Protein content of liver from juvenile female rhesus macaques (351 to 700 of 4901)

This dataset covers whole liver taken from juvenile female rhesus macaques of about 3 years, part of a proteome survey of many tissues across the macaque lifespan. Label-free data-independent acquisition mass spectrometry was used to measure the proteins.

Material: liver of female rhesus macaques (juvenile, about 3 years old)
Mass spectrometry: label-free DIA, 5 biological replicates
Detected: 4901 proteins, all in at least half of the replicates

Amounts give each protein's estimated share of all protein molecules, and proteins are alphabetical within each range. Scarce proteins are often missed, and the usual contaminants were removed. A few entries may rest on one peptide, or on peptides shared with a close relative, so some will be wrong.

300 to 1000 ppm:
A0A1D5Q1B7
A0A1D5Q4N4
A0A1D5Q5N4
A0A1D5QJQ3
A0A1D5QMG1
A0A1D5QQZ2
A0A1D5QT60
A0A1D5R005
A0A1D5R194
A0A1D5R4U5
A0A1D5RA65
A0A1D5RDJ3
A0A1D5RIA9
AASS – Alpha-aminoadipic semialdehyde synthase, mitochondrial [G7MM77]
ACO2 – Aconitate hydratase, mitochondrial [A0A1D5QB91]
ACOX1 – Acyl-coenzyme A oxidase [F7D4I7]
ACTN1 – F-actin cross-linking protein [H9YUP4]
ACY1 – Aminoacylase-1 [H9EWL7]
AGMAT – Guanidino acid hydrolase, mitochondrial [H9H2W0]
AKR1C4 – Aldo-keto reductase family 1, member C2 [F7C4H0]
ALDH3A2 – Aldehyde dehydrogenase [F7C1B5]
ALDH9A1 – 4-trimethylaminobutyraldehyde dehydrogenase [G7MF77]
ANXA5 – Annexin [A0A1D5Q264]
C3 – Complement C3 [H9EXI6]
CHDH – Choline dehydrogenase [F6SIV5]
CLUL1 – Clusterin [F7AFJ2]
COMT – Catechol O-methyltransferase [F6QFW9]
COX6B1 – Cytochrome c oxidase subunit 6B1 [Q53CG4]
COX6C – Cytochrome c oxidase subunit 6C [F7HLV2]
CTH – Cystathionine gamma-lyase [G7MHK1]
CYP3A66 – Cytochrome P450 3A [Q6GUQ3]
CYP4F8 – Cytochrome P450 family 4 subfamily F member 8 [F7G1Q8]
DDOST – Dolichyl-diphosphooligosaccharide--protein glycosyltransferase 48 kDa subunit [A0A1D5QM14]
DECR2 – Peroxisomal 2,4-dienoyl-CoA reductase [(3E)-enoyl-CoA-producing] [F6WJI8]
DLD – Dihydrolipoyl dehydrogenase [A0A1D5Q7R9]
DPYS – Dihydropyrimidinase [F7FXK5]
ECH1 – Delta(3,5)-Delta(2,4)-dienoyl-CoA isomerase, mitochondrial [H9FQW6]
EGK_03970 – Acyl-CoA synthetase short-chain family member 3, mitochondrial [G7N7R5]
EGK_11300 – BHLH domain-containing protein [G7MKC0]
EGK_14778 – Small ribosomal subunit protein uS13 [G7MRP7]
EGK_17960 – Protein NDRG2 [G7MWS0]
EGK_19911 – Retinol-binding protein 4 [G7N2L0]
EGK_21102 – Uncharacterized protein [G7NSL4]
EGK_21567 – Uricase [G8F190]
EIF5A – Eukaryotic translation initiation factor 5A [A0A1D5Q0G5]
ELOA – Large ribosomal subunit protein uL5 [A0A1D5Q6E7]
ERP29 – Endoplasmic reticulum resident protein 29 [F6QVU7]
F1D890 – Anti-quaternary epitope monoclonal antibody light chain
F6S4I0
F6TU25
F7FGC5
F7FNK7 – 40S ribosomal protein S25
F7FYX9
F7GIY6
FAHD2A – Fumarylacetoacetate hydrolase domain containing 2A [H9FV51]
FGA – Fibrinogen alpha chain [P68110]
FGB – Fibrinogen beta chain [F6UZ87]
G7MS41
GDI2 – Rab GDP dissociation inhibitor [F6XQP2]
GLO1 – Lactoylglutathione lyase [F7GRZ9]
GNB2 – G protein subunit beta 2 [H9Z7W5]
GSTK1 – Glutathione S-transferase kappa [H9FU45]
HAGH – Hydroxyacylglutathione hydrolase, mitochondrial [A0A1D5QTM2]
HBA – Hemoglobin subunit alpha [P63108]
HRG – Histidine-rich glycoprotein [F6ZZL9]
HSPB1 – Heat shock protein beta-1 [F6XTF7]
HSPCA – Heat shock 90kDa protein 1, alpha [Q3YAP6]
I2CYD2
KATNAL2 – Katanin p60 ATPase-containing subunit A-like 2 [F7DD56]
LMAN2 – Lectin, mannose binding 2 [F7FQ55]
LOC693357 – Collagen alpha-4(VI) chain-like [F7H069]
LOC716161 – Thymidine phosphorylase [F7GLL4]
LRRIQ1 – Leucine rich repeats and IQ motif containing 1 [A0A1D5QEV9]
MYL6 – Myosin light polypeptide 6 [A0A1D5R0N5]
NAPRT – Nicotinate phosphoribosyltransferase [F7GRT0]
NQO1 – NAD(P)H dehydrogenase [quinone] 1 [A0A1D5QSF4]
PCK1 – Phosphoenolpyruvate carboxykinase, cytosolic [GTP] [F6ZDT7]
PCYT2 – ethanolamine-phosphate cytidylyltransferase [A0A1D5R1D5]
PGK1 – Phosphoglycerate kinase [I0FSL5]
PKM2 – Pyruvate kinase [I0FSN6]
PLG – Plasminogen [P12545]
PON1 – Paraoxonase [F7H7J8]
POR – NADPH--cytochrome P450 reductase [A0A1D5Q4C0]
PPA1 – Inorganic pyrophosphatase [H9EP38]
PRDX1 – Peroxiredoxin-1 [G7MGP8]
RAN – GTP-binding nuclear protein Ran [A0A1D5Q7K4]
RPL13 – 60S ribosomal protein L13 [F7ES75]
RPL29 – 60S ribosomal protein L29 [F6QGB0]
RPS13 – Small ribosomal subunit protein uS15 [F6Y9M4]
RPS28 – Small ribosomal subunit protein eS28 [F7AA98]
S100A6 – Protein S100 [F7DI51]
SAT2 – Spermidine/spermine N1-acetyltransferase family member 2 [A0A1D5QQY9]
SLC25A1 – Tricarboxylate transport protein, mitochondrial [A0A1D5RH47]
SLC2A2 – Solute carrier family 2, facilitated glucose transporter member 2 [F6U5N3]
SND1 – Staphylococcal nuclease domain-containing protein [G7MMA3]
SPR – Sepiapterin reductase [F6YUE9]
SUCLG1 – Succinate--CoA ligase [ADP/GDP-forming] subunit alpha, mitochondrial [A0A1D5Q7J9]
TALDO1 – Transaldolase [F6QDW4]
TKT – Transketolase [I0FJ64]
TMT1A – Thiol methyltransferase 1A [F6X1K2]
TMT1B – Methyltransferase-like protein 7B [F6X6T3]
UQCRQ – Cytochrome b-c1 complex subunit 8 [F6RLW7]
UROC1 – Urocanate hydratase [F6Z451]
VDAC2 – Non-selective voltage-gated ion channel VDAC2 [F7EV45]
YWHAB – 14-3-3 protein beta/alpha [F6XFG9]

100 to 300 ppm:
A0A1D5Q215
A0A1D5Q4D3
A0A1D5QF56
A0A1D5QG28
A0A1D5QJU7
A0A1D5QL29
A0A1D5QWN7
A0A1D5R3V0
A0A1D5R8D1
A0A1D5R9W7
A0A1D5REY6
A0A1D5RFB1
A0A1D5RIK8
A0A1D5RJN2
A2M – Alpha-2-macroglobulin [H9EXK4]
ACOX2 – Acyl-coenzyme A oxidase [F7HJA0]
ACSM3 – medium-chain acyl-CoA ligase [F7APW8]
ACSM5 – medium-chain acyl-CoA ligase [H9FWC3]
ACSS3 – Acyl-CoA synthetase short-chain family member 3, mitochondrial [F6T734]
ACTN4 – Actinin alpha 4 [A0A1D5QZ63]
ACTR3 – Actin-related protein 3 [H9FNE9]
ADK – Adenosine kinase [F6Z1Q1]
ADSSL1 – Adenylosuccinate synthetase isozyme 1 [H9FPS2]
ALDH3A1 – Aldehyde dehydrogenase [A0A1D5QSR3]
AMDHD1 – Probable imidazolonepropionase [F7H1F5]
ANXA4 – Annexin [A0A1D5R5Q6]
APMAP – Adipocyte plasma membrane-associated protein [G7N355]
APOA2 – Apolipoprotein A-II [F6SD23]
APOE – Apolipoprotein E [I2CYL7]
ARF1 – ADP-ribosylation factor [F7H235]
ARHGDIB – Rho GDP dissociation inhibitor beta [G7N6F2]
ARID5B – AT-rich interactive domain-containing protein 5B [A0A1D5QLF8]
ASGR1 – Asialoglycoprotein receptor 1 [G7NI79]
ASPDH – Aspartate dehydrogenase domain-containing protein [A0A1D5QVH6]
ATP1B1 – Sodium/potassium-transporting ATPase subunit beta [F7GY84]
ATP2A2 – Calcium-transporting ATPase [A0A1D5Q794]
ATP5E – ATP synthase F1 subunit epsilon [Q6VEU4]
ATP5I – ATP synthase F(0) complex subunit e, mitochondrial [H9FVS9]
B2M – Beta-2-microglobulin [C1KJY1]
BCAP31 – B-cell receptor-associated protein [F7ESN9]
BPHL – Biphenyl hydrolase like [F6THD9]
C4B – Complement C4-B preproprotein [H9YW54]
CARHSP1 – Calcium-regulated heat-stable protein 1 [F7F6H6]
CBR4 – 3-oxoacyl-[acyl-carrier-protein] reductase [G7MSA6]
CBS – Cystathionine beta-synthase [F7H3T2]
CCT3 – T-complex protein 1 subunit gamma [G7MDZ6]
CCT4 – T-complex protein 1 subunit delta [A0A1D5R5Z4]
CCT5 – T-complex protein 1 subunit epsilon [A0A1D5Q8I4]
CCT8 – T-complex protein 1 subunit theta [G7MN53]
CDC42 – Cell division control protein 42 homolog [F7FVX9]
CFL2 – Cofilin-2 [G7MXF7]
CLTA – Clathrin light chain [F6PS94]
CLTC – Clathrin heavy chain [F7B8E8]
CNDP1 – Cytosolic non-specific dipeptidase [F7EW08]
COX7C – Cytochrome c oxidase subunit 7C, mitochondrial [A0A1D5QG74]
CPNE3 – Copine-3 [A0A1D5R0P5]
CS – Citrate synthase [G7N7C4]
CSTB – Cystatin-B [F7DLR1]
CYP2A26 – Cytochrome P450 [A0A1D5RCD3]
DCN – Decorin [F6PRM5]
DDX17 – RNA helicase [F6R2W4]
DLST – Dihydrolipoyllysine-residue succinyltransferase component of 2-oxoglutarate dehydrogenase complex, mitochondrial [H9FQS8]
DYRK4 – Dual specificity tyrosine-phosphorylation-regulated kinase 4 [F7FUU9]
ECHDC1 – Ethylmalonyl-CoA decarboxylase [F7GUC9]
EGK_03025 – 2-amino-3-ketobutyrate coenzyme A ligase, mitochondrial [G7N3T5]
EGK_03116 – NADH-cytochrome b5 reductase [G7N440]
EGK_03782 – Sulfite oxidase, mitochondrial [G7N7A9]
EGK_05202 – Xanthine dehydrogenase/oxidase [G7N9S3]
EGK_06958 – Tetratricopeptide repeat protein 36 [G7NCC6]
EGK_07498 – Endoplasmic reticulum resident protein 44 [G7NEX7]
EGK_11172 – Ig-like domain-containing protein [G7NP22]
EGK_11751 – Cytochrome P450 family 8 subfamily B member 1 [G7MIX4]
EGK_12806 – Metallothionein [G7NPD0]
EGK_13111 – Adenine phosphoribosyltransferase [G7NQ89]
EGK_13188 – Protein KNP-I [G7MMH7]
EGK_14453 – Thioredoxin domain-containing protein 5 [G7MQJ0]
EGK_14775 – (3R)-3-hydroxyacyl-CoA dehydrogenase [G7MRP4]
EGK_15479 – T-complex protein 1 subunit alpha [G7MQZ9]
EGK_16177 – Fibrinogen gamma chain [F6UYY8]
EGK_17229 – Calnexin [G7MUJ0]
EGK_18537 – Cholesterol 24-hydroxylase [G7MW50]
EGK_18824 – Glutathione reductase [G7N0U3]
EGK_19091 – Carbonic anhydrase [G7MZP3]
EIF4A2 – RNA helicase [F6SFF8]
ETFDH – Electron transfer flavoprotein-ubiquinone oxidoreductase [F6TD22]
F6QDA6
F6QN28
F6QN95
F6RSH7
F6S3E9
F6SYJ3
F6T9P0
F6TG20
F6VS17
F6XFK1
F6Y7M3
F6ZCC4
F7B0T9
F7D9J7
F7DKI0 – Ig-like domain-containing protein
F7EVM9
F7FFN3
F7FQN1
F7G7E5
F7GMK4 – Ig-like domain-containing protein
F7GX08
F7GYF6
F7H4L0
F7H566 – Purine nucleoside phosphorylase
F7HS59 – Uncharacterized protein
FAU – FAU ubiquitin like and ribosomal protein S30 fusion [F6ZWF5]
FDPS – Farnesyl pyrophosphate synthase [F7FI27]
FKBP2 – peptidylprolyl isomerase [A0A1D5QSN2]
FLNB – Filamin B [F6YS66]
FMO4 – Flavin-containing monooxygenase [F7D7C4]
FN1 – Fibronectin [H9YY13]
G7MJ16
G7MTD0
G7N2Y1
GAMT – Guanidinoacetate N-methyltransferase [H9EWR2]
GBA3 – Cytosolic beta-glucosidase [F7GB62]
GBE1 – 1,4-alpha-glucan-branching enzyme [A0A1D5R8L3]
GCN1 – 60S acidic ribosomal protein P0 [F7HRN7]
GLOD5 – Glyoxalase domain-containing protein 5 [F6QJU8]
GLUL – Glutamine synthetase [F7CAM5]
GYS2 – Glycogen [starch] synthase [F7FTD2]
H9H2U1
H9H2V9 – Ig-like domain-containing protein
HBQ1 – Hemoglobin subunit theta 1 [A0A140TAV0]
HDLBP – Vigilin [H9FTN7]
HEBP1 – Heme-binding protein 1 [F6UQB6]
HIBADH – 3-hydroxyisobutyrate dehydrogenase [F6W2R9]
HMGCL – Hydroxymethylglutaryl-CoA lyase, mitochondrial [H9Z8B6]
HNRNPD – Heterogeneous nuclear ribonucleoprotein D0 [F7APH2]
HNRNPF – Heterogeneous nuclear ribonucleoprotein F [F6UEF5]
HNRNPH1 – Heteroous nuclear ribonucleoprotein H1 [F7G3L4]
HNRNPU – Heterogeneous nuclear ribonucleoprotein U [H9ETI5]
HSD11B1 – 11-beta-hydroxysteroid dehydrogenase 1 [F6SQD2]
HSD17B13 – 17beta-estradiol 17-dehydrogenase [G7MTC9]
HSDL2 – Hydroxysteroid dehydrogenase-like protein 2 [G7NEH8]
HSPA1B – Heat shock 70 kDa protein 1A/1B [G7MRK7]
HYOU1 – Hypoxia up-regulated protein 1 [A0A1D5QH14]
I0FIM4
I2CTI4
I2CX00
IQGAP2 – IQ motif containing GTPase activating protein 2 [F6U5V7]
KMO – Kynurenine 3-monooxygenase [A0A1D5QS97]
LASP1 – LIM and SH3 domain protein 1 [F7CPT5]
LMAN1 – Lectin, mannose binding 1 [F6SS58]
LMNB1 – Lamin B1 [F6Q273]
LOC706087 – 40S ribosomal protein S12 [F7HDP3]
LOC707412 – Carboxylic ester hydrolase [F7AA58]
LOC711440 – NADP-dependent oxidoreductase domain-containing protein [A0A1D5QHM1]
LOC720791 – Ribonuclease inhibitor [F7CA88]
LUM – Lumican [F6PRP0]
LYPLA1 – Acyl-protein thioesterase 1 [A0A1D5Q5J5]
MRPL37 – Large ribosomal subunit protein mL37 [F7H0G3]
MUT – Methylmalonyl-CoA mutase, mitochondrial [H9FUQ7]
MYH11 – Myosin-11 [A0A1D5R6W0]
MYL12A – Myosin light chain 12B [F6RFU8]
NCL – Nucleolin [H9H3Z4]
NDUFA9 – NADH dehydrogenase [ubiquinone] 1 alpha subcomplex subunit 9, mitochondrial [F7H7P1]
NDUFC2 – NADH dehydrogenase [ubiquinone] 1 subunit C2 [F7HK78]
NDUFS1 – NADH-ubiquinone oxidoreductase 75 kDa subunit, mitochondrial [A0A1D5Q8E8]
NDUFV1 – NADH dehydrogenase [ubiquinone] flavoprotein 1, mitochondrial [G7NBW8]
NPM1 – Nucleophosmin [F7AWJ2]
NSDHL – Sterol-4-alpha-carboxylate 3-dehydrogenase, decarboxylating [G7NS05]
OPLAH – 5-oxoprolinase [H9EVC4]
PBLD – Phenazine biosynthesis-like domain-containing protein [A0A1D5R8Z0]
PCYOX1 – Prenylcysteine oxidase 1 [F7HQU2]
PDHA1 – Pyruvate dehydrogenase E1 component subunit alpha [F7HBL8]
PGAM1 – Phosphoglycerate mutase [F7GGM3]
PI4K2A – 4-hydroxy-2-oxoglutarate aldolase, mitochondrial [F7GG87]
PLEC – Plectin [F6X5W2]
PLS3 – Plastin-3 [H9ZA70]
PPA2 – Inorganic pyrophosphatase [F6PNA5]
PPIF – Peptidyl-prolyl cis-trans isomerase [F7EJE1]
PRKCSH – Glucosidase 2 subunit beta [F7C6C6]
PSMA1 – Proteasome subunit alpha type [F6XNK5]
PSMB4 – Proteasome subunit beta [F7H4P3]
PTGES3 – Prostaglandin E synthase 3 [A0A1D5Q915]
PYCR3 – Elongation factor 1-delta [F7GRR3]
Q9GLR2 – Demidefensin-3
RAB33B – small monomeric GTPase [F6PJJ4]
RAB35 – Ras-related protein Rab-35 [H9EPF1]
RAB6A – small monomeric GTPase [G7NEA4]
RAC1 – small monomeric GTPase [H9ZBW3]
RAP1B – small monomeric GTPase [A0A1D5QWX3]
RDX – Radixin [A0A1D5Q9N1]
RETSAT – All-trans-retinol 13,14-reductase [H9Z3H1]
RHOA – Ras homolog family member A [G7MIM5]
RPL12 – Large ribosomal subunit protein uL11 [F7AD35]
RPL14 – Large ribosomal subunit protein eL14 [I2CUA4]
RPL3 – 60S ribosomal protein L3 [F6R318]
RPL30 – Large ribosomal subunit protein eL30 [F7GQT7]
RPL31 – Large ribosomal subunit protein eL31 [F6YSE6]
RPL38 – Large ribosomal subunit protein eL38 [G7NGL5]
RPL4 – Large ribosomal subunit protein uL4 [F7C322]
RPL5 – Large ribosomal subunit protein uL18 [A0A1D5R2X3]
RPL6 – 60S ribosomal protein L6 [F6WKH0]
RPL7 – Large ribosomal subunit protein uL30 [F7DC09]
RPL7A – 60S ribosomal protein L7a [F6ZCN6]
RPL8 – Large ribosomal subunit protein uL2 [G7N0D2]
RPLP1 – Large ribosomal subunit protein P1 [F6TQ53]
RPN2 – Dolichyl-diphosphooligosaccharide--protein glycosyltransferase subunit 2 [F7CA11]
RPS11 – Small ribosomal subunit protein uS17 [F6T7U9]
RPS16 – Small ribosomal subunit protein uS9 [F6T928]
RPS17 – Small ribosomal subunit protein eS17 [F6U8N3]
RPS19 – Small ribosomal subunit protein eS19 [F6YVX1]
RPS8 – 40S ribosomal protein S8 [F7DV33]
RUVBL2 – RuvB-like helicase [F6ZV45]
SAR1B – small monomeric GTPase [F7GU48]
SCLY – Selenocysteine lyase [F6X1J2]
SEC14L2 – SEC14 like lipid binding 2 [F7HAA2]
SEC23A – Protein transport protein SEC23 [A0A1D5QES3]
SLC25A10 – Mitochondrial dicarboxylate carrier [F7H0R4]
SLC25A18 – Mitochondrial glutamate carrier 2 [H9EWU3]
SLC25A20 – Mitochondrial carnitine/acylcarnitine carrier protein [F6Q4M5]
SLC25A4 – ADP/ATP translocase [F6QA37]
SLC27A2 – long-chain-fatty-acid--CoA ligase [F7HFR8]
SPTAN1 – Spectrin alpha chain, non-erythrocytic 1 [F7HLQ1]
SPTBN1 – Spectrin beta chain [I0FIZ4]
SQOR – Sulfide:quinone oxidoreductase, mitochondrial [F6S067]
ST13 – ST13 Hsp70 interacting protein [F6T7N7]
STOML3 – Stomatin like 3 [F6UXM2]
STS – Steroid sulfatase [A0A1D5R654]
TBC1D25 – TBC1 domain family member 25 [A0A1D5QI42]
TECR – Very-long-chain enoyl-CoA reductase [H9F221]
TLN1 – Talin 1 [F7HL22]
TMED9 – Transmembrane emp24 domain-containing protein 9 [F6WAB3]
TOMM20 – Mitochondrial import receptor subunit TOM20 homolog [F7DT16]
TPM1 – Tropomyosin alpha-1 chain isoform 4 [F7GV59]
TPM4 – Tropomyosin 4 [H9END9]
TTR – Transthyretin [A0A1D5QXZ0]
TUBA4A – Tubulin alpha chain [F6QRE8]
TUBB2B – Tubulin beta chain [I0FPV7]
UBA1 – Ubiquitin-like modifier-activating enzyme 1 [G7NT38]
UBE2N – E2 ubiquitin-conjugating enzyme [A0A1D5QUF9]
VCL – Vinculin [F7F2A5]
VDAC3 – Non-selective voltage-gated ion channel VDAC3 [H9EMH4]
VTN – Vitronectin [F6SSW9]
WDR1 – WD repeat-containing protein 1 [H9ET64]
XPNPEP1 – Xaa-Pro aminopeptidase 1 [F6UTZ3]
XYLB – Xylulose kinase [A0A1D5RG37]
YWHAG – 14-3-3 protein gamma [F6XLR8]